folC Dihydrofolate synthase/folylpolyglutamate synthase in Pseudomonas aeruginosa

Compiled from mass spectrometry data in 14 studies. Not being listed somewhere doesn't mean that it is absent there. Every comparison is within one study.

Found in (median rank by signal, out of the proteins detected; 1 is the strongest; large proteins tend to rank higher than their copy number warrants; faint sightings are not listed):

* cultured cells (Pseudomonas aeruginosa with Pseudomonas phage WCHPA-P1): no. 880 of 3400 (1 study)
* cultured cells: no. 1200 of 2900 (12 studies, middle half 910 to 1400)
* cultured cells (Pseudomonas aeruginosa with Pseudomonas phage phiKZ): no. 1300 of 3000 (2 studies, 1200 to 1400)
* intracellular in epithelial cells (Pseudomonas aeruginosa with Homo sapiens): no. 2700 of 4200 (1 study)

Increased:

* oxaborole-resistant mutant 5 vs wild type [Pseudomonas aeruginosa cultured in LB medium to early stationary phase]: 1.5x (n=4)
* oxaborole-resistant mutant 7 vs wild type [Pseudomonas aeruginosa cultured in LB medium to early stationary phase]: 1.6x (n=4)
* oxaborole-resistant mutant 10 vs wild type [Pseudomonas aeruginosa cultured in LB medium to early stationary phase]: 1.6x (n=4)
* oxaborole-resistant mutant 11 vs wild type [Pseudomonas aeruginosa cultured in LB medium to early stationary phase]: 1.6x (n=4)
* nutrient-replete growth vs 48 h nitrogen starvation [Pseudomonas aeruginosa UCBPP-PA14 cells in MOPS minimal medium]: 2.4x (n=4)